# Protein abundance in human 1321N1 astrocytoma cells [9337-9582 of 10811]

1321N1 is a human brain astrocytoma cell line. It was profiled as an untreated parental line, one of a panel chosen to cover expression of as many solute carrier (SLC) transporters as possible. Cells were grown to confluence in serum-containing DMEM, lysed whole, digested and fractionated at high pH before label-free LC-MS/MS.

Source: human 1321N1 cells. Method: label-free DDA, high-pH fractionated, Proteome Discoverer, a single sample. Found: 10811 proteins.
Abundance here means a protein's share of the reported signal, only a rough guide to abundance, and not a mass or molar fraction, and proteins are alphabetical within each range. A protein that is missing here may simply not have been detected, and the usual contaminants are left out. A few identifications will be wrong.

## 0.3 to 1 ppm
{"gene": "AASDH", "protein_id": "Q4L235", "description": "Beta-alanine-activating enzyme"}
{"gene": "ABHD14A", "protein_id": "Q9BUJ0", "description": "Protein ABHD14A"}
{"gene": "ABLIM2", "protein_id": "Q6H8Q1", "description": "Actin-binding LIM protein 2"}
{"gene": "ACBD7", "protein_id": "Q8N6N7", "description": "Acyl-CoA-binding domain-containing protein 7"}
{"gene": "ADGRF1", "protein_id": "Q5T601", "description": "Adhesion G-protein coupled receptor F1"}
{"gene": "ADIPOR1", "protein_id": "Q96A54", "description": "Adiponectin receptor protein 1"}
{"gene": "AFM", "protein_id": "P43652", "description": "Afamin"}
{"gene": "AGXT2", "protein_id": "Q9BYV1", "description": "Alanine--glyoxylate aminotransferase 2, mitochondrial"}
{"gene": "ALDOB", "protein_id": "P05062", "description": "Fructose-bisphosphate aldolase B"}
{"gene": "ALG12", "protein_id": "Q9BV10", "description": "Dol-P-Man:Man(7)GlcNAc(2)-PP-Dol alpha-1,6-mannosyltransferase"}
{"gene": "AMT", "protein_id": "P48728", "description": "Aminomethyltransferase, mitochondrial"}
{"gene": "ANKRD13C", "protein_id": "Q8N6S4", "description": "Ankyrin repeat domain-containing protein 13C"}
{"gene": "ANO8", "protein_id": "Q9HCE9", "description": "Anoctamin-8"}
{"gene": "ANOS1", "protein_id": "P23352", "description": "Anosmin-1"}
{"gene": "AOC1", "protein_id": "P19801", "description": "Diamine oxidase [copper-containing]"}
{"gene": "ARHGAP42", "protein_id": "A6NI28", "description": "Rho GTPase-activating protein 42"}
{"gene": "ARHGEF38", "protein_id": "Q9NXL2", "description": "Rho guanine nucleotide exchange factor 38"}
{"gene": "ARNT2", "protein_id": "Q9HBZ2", "description": "Aryl hydrocarbon receptor nuclear translocator 2"}
{"gene": "ARSD", "protein_id": "P51689", "description": "Arylsulfatase D"}
{"gene": "ATMIN", "protein_id": "O43313", "description": "ATM interactor"}
{"gene": "ATP2B2", "protein_id": "Q01814", "description": "Plasma membrane calcium-transporting ATPase 2"}
{"gene": "AUTS2", "protein_id": "Q8WXX7", "description": "Autism susceptibility gene 2 protein"}
{"gene": "BAIAP2L2", "protein_id": "Q6UXY1", "description": "BAR/IMD domain-containing adapter protein 2-like 2"}
{"gene": "BCL6", "protein_id": "P41182", "description": "B-cell lymphoma 6 protein"}
{"gene": "BHLHE40", "protein_id": "O14503", "description": "Class E basic helix-loop-helix protein 40"}
{"gene": "BHMT2", "protein_id": "Q9H2M3", "description": "S-methylmethionine--homocysteine S-methyltransferase BHMT2"}
{"gene": "BRF2", "protein_id": "Q9HAW0", "description": "Transcription factor IIIB 50 kDa subunit"}
{"gene": "C10orf90", "protein_id": "Q96M02", "description": "(E2-independent) E3 ubiquitin-conjugating enzyme FATS"}
{"gene": "C1QL1", "protein_id": "O75973", "description": "C1q-related factor"}
{"gene": "C8orf58", "protein_id": "Q8NAV2", "description": "Uncharacterized protein C8orf58"}
{"gene": "CCDC102B", "protein_id": "Q68D86", "description": "Coiled-coil domain-containing protein 102B"}
{"gene": "CCNC", "protein_id": "P24863", "description": "Cyclin-C"}
{"gene": "CCNF", "protein_id": "P41002", "description": "Cyclin-F"}
{"gene": "CD274", "protein_id": "Q9NZQ7", "description": "Programmed cell death 1 ligand 1"}
{"gene": "CD302", "protein_id": "Q8IX05", "description": "CD302 antigen"}
{"gene": "CDKL5", "protein_id": "O76039", "description": "Cyclin-dependent kinase-like 5"}
{"gene": "CDO1", "protein_id": "Q16878", "description": "Cysteine dioxygenase type 1"}
{"gene": "CDS1", "protein_id": "Q92903", "description": "Phosphatidate cytidylyltransferase 1"}
{"gene": "CEP57L1", "protein_id": "Q8IYX8", "description": "Centrosomal protein CEP57L1"}
{"gene": "CEP70", "protein_id": "Q8NHQ1", "description": "Centrosomal protein of 70 kDa"}
{"gene": "CNKSR2", "protein_id": "Q8WXI2", "description": "Connector enhancer of kinase suppressor of ras 2"}
{"gene": "CNTNAP2", "protein_id": "Q9UHC6", "description": "Contactin-associated protein-like 2"}
{"gene": "COLGALT2", "protein_id": "Q8IYK4", "description": "Procollagen galactosyltransferase 2"}
{"gene": "CRB3", "protein_id": "Q9BUF7", "description": "Protein crumbs homolog 3"}
{"gene": "CRYBB1", "protein_id": "P53674", "description": "Beta-crystallin B1"}
{"gene": "CT83", "protein_id": "Q5H943", "description": "Kita-kyushu lung cancer antigen 1"}
{"gene": "CTSF", "protein_id": "Q9UBX1", "description": "Cathepsin F"}
{"gene": "CYB5D2", "protein_id": "Q8WUJ1", "description": "Neuferricin"}
{"gene": "CYSTM1", "protein_id": "Q9H1C7", "description": "Cysteine-rich and transmembrane domain-containing protein 1"}
{"gene": "DAP", "protein_id": "P51397", "description": "Death-associated protein 1"}
{"gene": "DCDC2", "protein_id": "Q9UHG0", "description": "Doublecortin domain-containing protein 2"}
{"gene": "DCX", "protein_id": "O43602", "description": "Neuronal migration protein doublecortin"}
{"gene": "DEAF1", "protein_id": "O75398", "description": "Deformed epidermal autoregulatory factor 1 homolog"}
{"gene": "DGAT1", "protein_id": "O75907", "description": "Diacylglycerol O-acyltransferase 1"}
{"gene": "DGCR6", "protein_id": "Q14129", "description": "Protein DGCR6"}
{"gene": "DHX58", "protein_id": "Q96C10", "description": "ATP-dependent RNA helicase DHX58"}
{"gene": "DIRAS1", "protein_id": "O95057", "description": "GTP-binding protein Di-Ras1"}
{"gene": "DLK1", "protein_id": "P80370", "description": "Protein delta homolog 1"}
{"gene": "DNAL4", "protein_id": "O96015", "description": "Dynein axonemal light chain 4"}
{"gene": "DOCK3", "protein_id": "Q8IZD9", "description": "Dedicator of cytokinesis protein 3"}
{"gene": "E2F1", "protein_id": "Q01094", "description": "Transcription factor E2F1"}
{"gene": "E2F2", "protein_id": "Q14209", "description": "Transcription factor E2F2"}
{"gene": "EFS", "protein_id": "O43281", "description": "Embryonal Fyn-associated substrate"}
{"gene": "EGFL7", "protein_id": "Q9UHF1", "description": "Epidermal growth factor-like protein 7"}
{"gene": "ELAPOR2", "protein_id": "A8MWY0", "description": "Endosome/lysosome-associated apoptosis and autophagy regulator family member 2"}
{"gene": "ELK1", "protein_id": "P19419", "description": "ETS domain-containing protein Elk-1"}
{"gene": "ERICH5", "protein_id": "Q6P6B1", "description": "Glutamate-rich protein 5"}
{"gene": "ERN1", "protein_id": "O75460", "description": "Serine/threonine-protein kinase/endoribonuclease IRE1"}
{"gene": "ETFRF1", "protein_id": "Q6IPR1", "description": "Electron transfer flavoprotein regulatory factor 1"}
{"gene": "EVA1B", "protein_id": "Q9NVM1", "description": "Protein eva-1 homolog B"}
{"gene": "EVI5L", "protein_id": "Q96CN4", "description": "EVI5-like protein"}
{"gene": "FAM219A", "protein_id": "Q8IW50", "description": "Protein FAM219A"}
{"gene": "FAM234B", "protein_id": "A2RU67", "description": "Protein FAM234B"}
{"gene": "FAM3D", "protein_id": "Q96BQ1", "description": "Protein FAM3D"}
{"gene": "FAM78A", "protein_id": "Q5JUQ0", "description": "Protein FAM78A"}
{"gene": "FANCM", "protein_id": "Q8IYD8", "description": "Fanconi anemia group M protein"}
{"gene": "FBXL7", "protein_id": "Q9UJT9", "description": "F-box/LRR-repeat protein 7"}
{"gene": "FBXO33", "protein_id": "Q7Z6M2", "description": "F-box only protein 33"}
{"gene": "FICD", "protein_id": "Q9BVA6", "description": "Protein adenylyltransferase FICD"}
{"gene": "FUT10", "protein_id": "Q6P4F1", "description": "GDP-fucose protein O-fucosyltransferase 3"}
{"gene": "FUT4", "protein_id": "P22083", "description": "Alpha-(1,3)-fucosyltransferase 4"}
{"gene": "FUT6", "protein_id": "P51993", "description": "4-galactosyl-N-acetylglucosaminide 3-alpha-L-fucosyltransferase FUT6"}
{"gene": "FUT9", "protein_id": "Q9Y231", "description": "4-galactosyl-N-acetylglucosaminide 3-alpha-L-fucosyltransferase 9"}
{"gene": "GANC", "protein_id": "Q8TET4", "description": "Neutral alpha-glucosidase C"}
{"gene": "GAS2", "protein_id": "O43903", "description": "Growth arrest-specific protein 2"}
{"gene": "GAS7", "protein_id": "O60861", "description": "Growth arrest-specific protein 7"}
{"gene": "GCH1", "protein_id": "P30793", "description": "GTP cyclohydrolase 1"}
{"gene": "GCHFR", "protein_id": "P30047", "description": "GTP cyclohydrolase 1 feedback regulatory protein"}
{"gene": "GNA14", "protein_id": "O95837", "description": "Guanine nucleotide-binding protein subunit alpha-14"}
{"gene": "GOLGA7B", "protein_id": "Q2TAP0", "description": "Golgin subfamily A member 7B"}
{"gene": "GOLGA8A", "protein_id": "A7E2F4", "description": "Golgin subfamily A member 8A"}
{"gene": "GRB14", "protein_id": "Q14449", "description": "Growth factor receptor-bound protein 14"}
{"gene": "GSDMA", "protein_id": "Q96QA5", "description": "Gasdermin-A"}
{"gene": "GSDMB", "protein_id": "Q8TAX9", "description": "Gasdermin-B"}
{"gene": "GUCY1B1", "protein_id": "Q02153", "description": "Guanylate cyclase soluble subunit beta-1"}
{"gene": "GXYLT2", "protein_id": "A0PJZ3", "description": "Glucoside xylosyltransferase 2"}
{"gene": "HBEGF", "protein_id": "Q99075", "description": "Proheparin-binding EGF-like growth factor"}
{"gene": "HBP1", "protein_id": "O60381", "description": "HMG box-containing protein 1"}
{"gene": "HDAC11", "protein_id": "Q96DB2", "description": "Histone deacetylase 11"}
{"gene": "HECTD2", "protein_id": "Q5U5R9", "description": "Probable E3 ubiquitin-protein ligase HECTD2"}
{"gene": "HEMK1", "protein_id": "Q9Y5R4", "description": "MTRF1L release factor glutamine methyltransferase"}
{"gene": "HERC3", "protein_id": "Q15034", "description": "Probable E3 ubiquitin-protein ligase HERC3"}
{"gene": "HEXD", "protein_id": "Q8WVB3", "description": "Hexosaminidase D"}
{"gene": "HIC2", "protein_id": "Q96JB3", "description": "Hypermethylated in cancer 2 protein"}
{"gene": "HOXC8", "protein_id": "P31273", "description": "Homeobox protein Hox-C8"}
{"gene": "HPN", "protein_id": "P05981", "description": "Serine protease hepsin"}
{"gene": "HSP90AA2P", "protein_id": "Q14568", "description": "Heat shock protein HSP 90-alpha A2"}
{"gene": "HYLS1", "protein_id": "Q96M11", "description": "Centriolar and ciliogenesis-associated protein HYLS1"}
{"gene": "ICA1L", "protein_id": "Q8NDH6", "description": "Islet cell autoantigen 1-like protein"}
{"gene": "IGSF9", "protein_id": "Q9P2J2", "description": "Protein turtle homolog A"}
{"gene": "IL1B", "protein_id": "P01584", "description": "Interleukin-1 beta"}
{"gene": "IMMP2L", "protein_id": "Q96T52", "description": "Mitochondrial inner membrane protease subunit 2"}
{"gene": "IRF5", "protein_id": "Q13568", "description": "Interferon regulatory factor 5"}
{"gene": "IRF9", "protein_id": "Q00978", "description": "Interferon regulatory factor 9"}
{"gene": "JAG2", "protein_id": "Q9Y219", "description": "Protein jagged-2"}
{"gene": "KAT2B", "protein_id": "Q92831", "description": "Histone acetyltransferase KAT2B"}
{"gene": "KLF12", "protein_id": "Q9Y4X4", "description": "Krueppel-like factor 12"}
{"gene": "KLHL18", "protein_id": "O94889", "description": "Kelch-like protein 18"}
{"gene": "LCP2", "protein_id": "Q13094", "description": "Lymphocyte cytosolic protein 2"}
{"gene": "LHFPL2", "protein_id": "Q6ZUX7", "description": "LHFPL tetraspan subfamily member 2 protein"}
{"gene": "LMO4", "protein_id": "P61968", "description": "LIM domain transcription factor LMO4"}
{"gene": "LRCH2", "protein_id": "Q5VUJ6", "description": "Leucine-rich repeat and calponin homology domain-containing protein 2"}
{"gene": "LYSMD1", "protein_id": "Q96S90", "description": "LysM and putative peptidoglycan-binding domain-containing protein 1"}
{"gene": "MAB21L4", "protein_id": "Q08AI8", "description": "Protein mab-21-like 4"}
{"gene": "MAGEF1", "protein_id": "Q9HAY2", "description": "Melanoma-associated antigen F1"}
{"gene": "MAML2", "protein_id": "Q8IZL2", "description": "Mastermind-like protein 2"}
{"gene": "MBNL3", "protein_id": "Q9NUK0", "description": "Muscleblind-like protein 3"}
{"gene": "MCPH1", "protein_id": "Q8NEM0", "description": "Microcephalin"}
{"gene": "METTL21A", "protein_id": "Q8WXB1", "description": "Protein N-lysine methyltransferase METTL21A"}
{"gene": "MIIP", "protein_id": "Q5JXC2", "description": "Migration and invasion-inhibitory protein"}
{"gene": "MLH3", "protein_id": "Q9UHC1", "description": "DNA mismatch repair protein Mlh3"}
{"gene": "MPND", "protein_id": "Q8N594", "description": "MPN domain-containing protein"}
{"gene": "MTUS2", "protein_id": "Q5JR59", "description": "Microtubule-associated tumor suppressor candidate 2"}
{"gene": "MYOM2", "protein_id": "P54296", "description": "Myomesin-2"}
{"gene": "NAT8L", "protein_id": "Q8N9F0", "description": "N-acetylaspartate synthetase"}
{"gene": "NATD1", "protein_id": "Q8N6N6", "description": "Protein NATD1"}
{"gene": "NGFR", "protein_id": "P08138", "description": "Tumor necrosis factor receptor superfamily member 16"}
{"gene": "NR5A2", "protein_id": "O00482", "description": "Nuclear receptor subfamily 5 group A member 2"}
{"gene": "NTN1", "protein_id": "O95631", "description": "Netrin-1"}
{"gene": "NUAK1", "protein_id": "O60285", "description": "NUAK family SNF1-like kinase 1"}
{"gene": "NUDT11", "protein_id": "Q96G61", "description": "Diphosphoinositol polyphosphate phosphohydrolase 3-beta"}
{"gene": "NUDT6", "protein_id": "P53370", "description": "Nucleoside diphosphate-linked moiety X motif 6"}
{"gene": "OAZ1", "protein_id": "P54368", "description": "Ornithine decarboxylase antizyme 1"}
{"gene": "PACSIN1", "protein_id": "Q9BY11", "description": "Protein kinase C and casein kinase substrate in neurons protein 1"}
{"gene": "PAIP2B", "protein_id": "Q9ULR5", "description": "Polyadenylate-binding protein-interacting protein 2B"}
{"gene": "PARPBP", "protein_id": "Q9NWS1", "description": "PCNA-interacting partner"}
{"gene": "PAX2", "protein_id": "Q02962", "description": "Paired box protein Pax-2"}
{"gene": "PCDH7", "protein_id": "O60245", "description": "Protocadherin-7"}
{"gene": "PCYT1B", "protein_id": "Q9Y5K3", "description": "Choline-phosphate cytidylyltransferase B"}
{"gene": "PEX2", "protein_id": "P28328", "description": "Peroxisome biogenesis factor 2"}
{"gene": "PHYHIPL", "protein_id": "Q96FC7", "description": "Phytanoyl-CoA hydroxylase-interacting protein-like"}
{"gene": "PIGN", "protein_id": "O95427", "description": "GPI ethanolamine phosphate transferase 1"}
{"gene": "PIGW", "protein_id": "Q7Z7B1", "description": "Glucosaminyl-phosphatidylinositol-acyltransferase PIGW"}
{"gene": "PLEKHJ1", "protein_id": "Q9NW61", "description": "Pleckstrin homology domain-containing family J member 1"}
{"gene": "PPP1R15B", "protein_id": "Q5SWA1", "description": "Protein phosphatase 1 regulatory subunit 15B"}
{"gene": "PRAME", "protein_id": "P78395", "description": "Melanoma antigen preferentially expressed in tumors"}
{"gene": "PRDM16", "protein_id": "Q9HAZ2", "description": "Histone-lysine N-methyltransferase PRDM16"}
{"gene": "PRDM4", "protein_id": "Q9UKN5", "description": "PR domain zinc finger protein 4"}
{"gene": "PRMT6", "protein_id": "Q96LA8", "description": "Protein arginine N-methyltransferase 6"}
{"gene": "PRR36", "protein_id": "Q9H6K5", "description": "Proline-rich protein 36"}
{"gene": "PTGIS", "protein_id": "Q16647", "description": "Prostacyclin synthase"}
{"gene": "PTK6", "protein_id": "Q13882", "description": "Protein-tyrosine kinase 6"}
{"gene": "RAB11FIP4", "protein_id": "Q86YS3", "description": "Rab11 family-interacting protein 4"}
{"gene": "RAB6B", "protein_id": "Q9NRW1", "description": "Ras-related protein Rab-6B"}
{"gene": "RAD9A", "protein_id": "Q99638", "description": "Cell cycle checkpoint control protein RAD9A"}
{"gene": "RAI2", "protein_id": "Q9Y5P3", "description": "Retinoic acid-induced protein 2"}
{"gene": "RALGPS1", "protein_id": "Q5JS13", "description": "Ras-specific guanine nucleotide-releasing factor RalGPS1"}
{"gene": "RANBP17", "protein_id": "Q9H2T7", "description": "Ran-binding protein 17"}
{"gene": "RBAK", "protein_id": "Q9NYW8", "description": "RB-associated KRAB zinc finger protein"}
{"gene": "RBP2", "protein_id": "P50120", "description": "Retinol-binding protein 2"}
{"gene": "RGPD2", "protein_id": "P0DJD1", "description": "RANBP2-like and GRIP domain-containing protein 2"}
{"gene": "RGS7", "protein_id": "P49802", "description": "Regulator of G-protein signaling 7"}
{"gene": "RHOQ", "protein_id": "P17081", "description": "Rho-related GTP-binding protein RhoQ"}
{"gene": "RNF111", "protein_id": "Q6ZNA4", "description": "E3 ubiquitin-protein ligase Arkadia"}
{"gene": "SBNO2", "protein_id": "Q9Y2G9", "description": "Protein strawberry notch homolog 2"}
{"gene": "SERPINA5", "protein_id": "P05154", "description": "Plasma serine protease inhibitor"}
{"gene": "SESN1", "protein_id": "Q9Y6P5", "description": "Sestrin-1"}
{"gene": "SFI1", "protein_id": "A8K8P3", "description": "Protein SFI1 homolog"}
{"gene": "SFXN5", "protein_id": "Q8TD22", "description": "Sideroflexin-5"}
{"gene": "SGK2", "protein_id": "Q9HBY8", "description": "Serine/threonine-protein kinase Sgk2"}
{"gene": "SGMS2", "protein_id": "Q8NHU3", "description": "Phosphatidylcholine:ceramide cholinephosphotransferase 2"}
{"gene": "SHISA4", "protein_id": "Q96DD7", "description": "Protein shisa-4"}
{"gene": "SLAMF7", "protein_id": "Q9NQ25", "description": "SLAM family member 7"}
{"gene": "SLC25A26", "protein_id": "Q70HW3", "description": "Mitochondrial S-adenosylmethionine carrier protein"}
{"gene": "SLC35A1", "protein_id": "P78382", "description": "CMP-sialic acid transporter"}
{"gene": "SLC39A1", "protein_id": "Q9NY26", "description": "Zinc transporter ZIP1"}
{"gene": "SLC43A1", "protein_id": "O75387", "description": "Large neutral amino acids transporter small subunit 3"}
{"gene": "SLC45A4", "protein_id": "Q5BKX6", "description": "Solute carrier family 45 member 4"}
{"gene": "SLC46A1", "protein_id": "Q96NT5", "description": "Proton-coupled folate transporter"}
{"gene": "SLC4A11", "protein_id": "Q8NBS3", "description": "Solute carrier family 4 member 11"}
{"gene": "SLC6A14", "protein_id": "Q9UN76", "description": "Sodium- and chloride-dependent neutral and basic amino acid transporter B(0+)"}
{"gene": "SLC6A2", "protein_id": "P23975", "description": "Sodium-dependent noradrenaline transporter"}
{"gene": "SMIM1", "protein_id": "B2RUZ4", "description": "Small integral membrane protein 1"}
{"gene": "SMIM29", "protein_id": "Q86T20", "description": "Small integral membrane protein 29"}
{"gene": "SNRNP35", "protein_id": "Q16560", "description": "U11/U12 small nuclear ribonucleoprotein 35 kDa protein"}
{"gene": "SOWAHA", "protein_id": "Q2M3V2", "description": "Ankyrin repeat domain-containing protein SOWAHA"}
{"gene": "SOWAHB", "protein_id": "A6NEL2", "description": "Ankyrin repeat domain-containing protein SOWAHB"}
{"gene": "SP4", "protein_id": "Q02446", "description": "Transcription factor Sp4"}
{"gene": "SPRING1", "protein_id": "Q9H741", "description": "SREBP regulating gene protein"}
{"gene": "ST3GAL2", "protein_id": "Q16842", "description": "CMP-N-acetylneuraminate-beta-galactosamide-alpha-2,3-sialyltransferase 2"}
{"gene": "STARD5", "protein_id": "Q9NSY2", "description": "StAR-related lipid transfer protein 5"}
{"gene": "STC1", "protein_id": "P52823", "description": "Stanniocalcin-1"}
{"gene": "SVBP", "protein_id": "Q8N300", "description": "Small vasohibin-binding protein"}
{"gene": "TAFAZZIN", "protein_id": "Q16635", "description": "Tafazzin"}
{"gene": "TBC1D14", "protein_id": "Q9P2M4", "description": "TBC1 domain family member 14"}
{"gene": "TEN1", "protein_id": "Q86WV5", "description": "CST complex subunit TEN1"}
{"gene": "TERF1", "protein_id": "P54274", "description": "Telomeric repeat-binding factor 1"}
{"gene": "TFF3", "protein_id": "Q07654", "description": "Trefoil factor 3"}
{"gene": "TLE2", "protein_id": "Q04725", "description": "Transducin-like enhancer protein 2"}
{"gene": "TLNRD1", "protein_id": "Q9H1K6", "description": "Talin rod domain-containing protein 1"}
{"gene": "TM7SF2", "protein_id": "O76062", "description": "Delta(14)-sterol reductase TM7SF2"}
{"gene": "TMCO6", "protein_id": "Q96DC7", "description": "Transmembrane and coiled-coil domain-containing protein 6"}
{"gene": "TMEM44", "protein_id": "Q2T9K0", "description": "Transmembrane protein 44"}
{"gene": "TMEM98", "protein_id": "Q9Y2Y6", "description": "Transmembrane protein 98"}
{"gene": "TNFRSF11B", "protein_id": "O00300", "description": "Tumor necrosis factor receptor superfamily member 11B"}
{"gene": "TRIM35", "protein_id": "Q9UPQ4", "description": "E3 ubiquitin-protein ligase TRIM35"}
{"gene": "TRIM39", "protein_id": "Q9HCM9", "description": "E3 ubiquitin-protein ligase TRIM39"}
{"gene": "TRIM68", "protein_id": "Q6AZZ1", "description": "E3 ubiquitin-protein ligase TRIM68"}
{"gene": "TSHZ1", "protein_id": "Q6ZSZ6", "description": "Teashirt homolog 1"}
{"gene": "TUBB8B", "protein_id": "A6NNZ2", "description": "Tubulin beta 8B"}
{"gene": "TUSC1", "protein_id": "Q2TAM9", "description": "Tumor suppressor candidate gene 1 protein"}
{"gene": "UQCC6", "protein_id": "Q69YU5", "description": "Ubiquinol-cytochrome c reductase complex assembly factor 6"}
{"gene": "USP12", "protein_id": "O75317", "description": "Ubiquitin carboxyl-terminal hydrolase 12"}
{"gene": "VSIR", "protein_id": "Q9H7M9", "description": "V-type immunoglobulin domain-containing suppressor of T-cell activation"}
{"gene": "WSB2", "protein_id": "Q9NYS7", "description": "WD repeat and SOCS box-containing protein 2"}
{"gene": "ZDBF2", "protein_id": "Q9HCK1", "description": "DBF4-type zinc finger-containing protein 2"}
{"gene": "ZFAT", "protein_id": "Q9P243", "description": "Zinc finger protein ZFAT"}
{"gene": "ZFP14", "protein_id": "Q9HCL3", "description": "Zinc finger protein 14 homolog"}
{"gene": "ZNF226", "protein_id": "Q9NYT6", "description": "Zinc finger protein 226"}
{"gene": "ZNF276", "protein_id": "Q8N554", "description": "Zinc finger protein 276"}
{"gene": "ZNF320", "protein_id": "A2RRD8", "description": "Zinc finger protein 320"}
{"gene": "ZNF397", "protein_id": "Q8NF99", "description": "Zinc finger protein 397"}
{"gene": "ZNF430", "protein_id": "Q9H8G1", "description": "Zinc finger protein 430"}
{"gene": "ZNF436", "protein_id": "Q9C0F3", "description": "Zinc finger protein 436"}
{"gene": "ZNF502", "protein_id": "Q8TBZ5", "description": "Zinc finger protein 502"}
{"gene": "ZNF518B", "protein_id": "Q9C0D4", "description": "Zinc finger protein 518B"}
{"gene": "ZNF529", "protein_id": "Q6P280", "description": "Zinc finger protein 529"}
{"gene": "ZNF569", "protein_id": "Q5MCW4", "description": "Zinc finger protein 569"}
{"gene": "ZNF570", "protein_id": "Q96NI8", "description": "Zinc finger protein 570"}
{"gene": "ZNF620", "protein_id": "Q6ZNG0", "description": "Zinc finger protein 620"}
{"gene": "ZNF692", "protein_id": "Q9BU19", "description": "Zinc finger protein 692"}
{"gene": "ZNF766", "protein_id": "Q5HY98", "description": "Zinc finger protein 766"}
{"gene": "ZNF878", "protein_id": "C9JN71", "description": "Zinc finger protein 878"}
{"gene": "ZSCAN2", "protein_id": "Q7Z7L9", "description": "Zinc finger and SCAN domain-containing protein 2"}
{"gene": "ZSCAN29", "protein_id": "Q8IWY8", "description": "Zinc finger and SCAN domain-containing protein 29"}
{"gene": "ZXDC", "protein_id": "Q2QGD7", "description": "Zinc finger protein ZXDC"}